## Small molecules in developing maize kernels 14 days after pollination (positive-ion LC-MS)

Maize plants were grown in a controlled-environment facility at normal temperatures (28 °C by day, 17 °C at night), and kernels were cut from the developing ears 14 days after pollination, early in grain filling. Extracts were profiled by reversed-phase liquid chromatography with high-resolution mass spectrometry in positive ion mode. Compounds were named from their mass and retention time, so the names are putative.

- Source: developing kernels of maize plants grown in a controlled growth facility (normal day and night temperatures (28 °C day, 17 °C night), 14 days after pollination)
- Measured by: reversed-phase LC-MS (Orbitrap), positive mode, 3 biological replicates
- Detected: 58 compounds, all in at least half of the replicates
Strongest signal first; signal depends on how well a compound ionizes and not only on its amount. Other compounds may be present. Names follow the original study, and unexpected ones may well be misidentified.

Glutamine; Valine or Norvaline; Proline; Alanine or Sarcosine; Tyrosine; Leucine; Isoleucine; Phenylalanine; Citric acid; Phosphocholine; Methionine; Aspartic acid; GABA; Threonine or Homoserine; AMP; 1-Aminocyclopropanecarboxylic acid; D-Malic acid; Hexose disaccharide; Adenosine; UMP; Citrulline; Pipecolic acid; Adenine; Pyroglutamic acid; Tryptophan; N-alpha-Acetyllysine; Succinic acid; Hexose; ADP.
Guanosine; GMP; N-Acetylputrescine; Methylhistidine; Hexitol; Guanine; Urocanic acid; Picolinic acid; Aminoadipic acid or N-Methylglutamic acid; S-Adenosylmethionine; 4-Guanidinobutanoic acid; Uridine; Cytidine; Phenethylamine; Hexose 6-phosphate; Raffinose; Isocitric acid; Uracil; Quinic acid; Uric acid; Cysteinylglycine; Cytosine; Homocysteine; Pyridoxal; Glutaric acid; 5'-Deoxyadenosine; Dihydrouracil; Methyl beta-D-galactoside; 3'-CMP.

Free amino acids such as glutamine, proline, alanine, leucine and tyrosine rank high, together with citrate and phosphocholine. This fits a young kernel that is importing and converting amino acids for storage protein synthesis. Isomers with the same mass, such as valine and norvaline, cannot be told apart.